## Abcb4, Phosphatidylcholine translocator ABCB4, Mus musculus

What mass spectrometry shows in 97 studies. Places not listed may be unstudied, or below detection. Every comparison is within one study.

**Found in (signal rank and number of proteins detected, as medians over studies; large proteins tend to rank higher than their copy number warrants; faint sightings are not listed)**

* hepatocytes: rank 1200 of 6600 (3 studies, 1000 to 2200)
* right ventricle: rank 1600 of 4900 (1 study)
* liver: rank 1700 of 5100 (79 studies, middle half 1100 to 2000)
* left ventricle: rank 1700 of 5100 (2 studies, 1300 to 2100)
* cortical GFP-negative cells: rank 1600 of 3200 (1 study)
* reticulocytes: rank 1300 of 2000 (1 study)
* primary hepatocytes: rank 2100 of 4900 (2 studies, 1900 to 2300)
* quadriceps muscle: rank 2000 of 4000 (1 study)
* MIN6 cells: rank 3100 of 8300 (1 study)
* heart: rank 2700 of 6200 (2 studies, 1900 to 3400)
* kidney: rank 4400 of 11000 (1 study)
* brain: rank 4200 of 7800 (3 studies, 3000 to 4400)
* spleen: rank 4600 of 8600 (3 studies, 2500 to 6200)
* bone marrow-derived macrophages: rank 4400 of 7800 (1 study)
* lung: rank 5000 of 9700 (1 study)
* embryonic fibroblasts: rank 4100 of 6400 (1 study)

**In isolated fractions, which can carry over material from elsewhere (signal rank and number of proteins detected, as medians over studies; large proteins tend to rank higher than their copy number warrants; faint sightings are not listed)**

* liver, extracellular matrix: rank 310 of 2800 (1 study)
* primary hepatocytes, insoluble fraction: rank 430 of 2200 (1 study)
* liver, cytoplasm: rank 1300 of 6600 (1 study)
* mesothelial cells, membranes: rank 1200 of 6000 (1 study)

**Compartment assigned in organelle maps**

* plasma membrane: liver

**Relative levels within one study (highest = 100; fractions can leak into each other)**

* liver 100, brain 13, kidney 11
* liver 100, brain 23, kidney 19

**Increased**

* medium from Atg7 knockout adipocytes vs medium from wild type adipocytes, both on high-fat diet — medium conditioned for 24 h by gonadal white adipose tissue adipocytes from high-fat-diet-fed mice — 2.5x (n=4)
* high-fat diet alternating with ketogenic diet vs high-fat diet alone — liver of adult male C57BL/6J mice — 1.6x (n=2)
* lanifibranor (30 mg/kg, 21 days) vs vehicle — liver of female Lal-/- (lysosomal acid lipase-deficient) mice — 1.9x (n=4)
* cold (5 °C) vs thermoneutral (30 °C), 3 weeks — liver of male C57BL/6J mice — 1.6x (n=8)
* p62 T352A knock-in vs p62 wild type, both with hepatocyte Atg7 knockout — cytoplasmic fraction of livers from 3-month-old C57BL/6 mice — 1.7x
* high-fat diet vs normal chow diet — liver of mice — 1.7x (n=8)
* 24 h 2D culture of primary hepatocytes vs whole liver — primary hepatocytes isolated from liver of adult male C57BL/6NTac mice and 2D-cultured vs liver of adult male C57BL/6NTac mice — 3.8x (n=8)
* cold (5 °C) vs thermoneutral (30 °C), 3 weeks — subcutaneous white adipose tissue of male C57BL/6J mice — 2.1x (n=5)

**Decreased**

* NPLC0393 vs no NPLC0393, both with CCl4 — liver of male C57BL/6 mice — 1.4x (n=3)
* hepatocyte Tsc1 knockout with RagA GTP vs wild type — livers of adult female mice after 24 h fasting — 1.7x (n=4)
* bleomycin-induced fibrosis at day 28 vs healthy day 0 — lung tissue of mice — 2.1x (n=4)
* APP NL-G-F knock-in vs wild type, 12 months old — CD11b-positive microglia isolated from cerebrum of mice — 2.4x (n=3)
* 4 weeks vs 1 week of age — spleen of C57BL/6J mice — 1.9x (n=10)

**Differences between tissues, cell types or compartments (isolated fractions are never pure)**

* GFP-positive interneurons vs GFP-negative cells, both sham — Mus musculus — 5x higher (n=6)
* lobule layer 8 vs lobule layer 1 — hepatocytes sorted by CD73 and E-cadherin from mouse liver — 1.9x lower (n=5)
* liver vs brain — Mus musculus — 7.8x higher (n=2)
* liver vs brain — Mus musculus — 4.4x higher (n=2)